Title: PE O-22:1_22:6

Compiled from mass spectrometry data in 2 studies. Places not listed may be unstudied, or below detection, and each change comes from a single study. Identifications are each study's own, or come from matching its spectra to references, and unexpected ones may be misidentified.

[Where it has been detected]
adrenal gland (Mus musculus)  1 study
small intestine (Mus musculus)  1 study
liver (Mus musculus)  1 study